== MDH1 (Malate dehydrogenase) in Ictidomys tridecemlineatus ==

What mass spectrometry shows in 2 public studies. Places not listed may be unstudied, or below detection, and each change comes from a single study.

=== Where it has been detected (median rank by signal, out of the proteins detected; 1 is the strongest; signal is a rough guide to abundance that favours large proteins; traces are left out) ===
• skeletal muscle fibers  rank 360 of 2600 (1 study)

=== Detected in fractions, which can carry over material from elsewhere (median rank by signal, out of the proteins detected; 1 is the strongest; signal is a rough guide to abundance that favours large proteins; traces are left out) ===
• heart, organelle-enriched fraction  rank 11 of 110 (1 study)

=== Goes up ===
• isolated skeletal muscle fibres of thirteen-lined ground squirrels; winter interbout arousal vs summer active: 1.9-fold (n=5)